**LOC102556337 (Mitochondrial fission factor), Rattus norvegicus**

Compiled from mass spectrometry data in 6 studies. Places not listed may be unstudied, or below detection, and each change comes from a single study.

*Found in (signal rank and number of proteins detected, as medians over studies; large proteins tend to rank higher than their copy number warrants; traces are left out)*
• heart  #2000 of 4400 (3 studies, 1400 to 2200)
• spermatids  #2800 of 4200 (1 study)
• Sertoli cells  #3000 of 4400 (1 study)

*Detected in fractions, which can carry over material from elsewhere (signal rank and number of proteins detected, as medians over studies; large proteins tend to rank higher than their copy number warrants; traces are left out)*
• L6 myoblasts, membranes  #1700 of 6200 (1 study)

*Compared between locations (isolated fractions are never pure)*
• synaptic vesicle fraction vs synaptosome fraction [Rattus norvegicus brain]: 13-fold lower (n=3)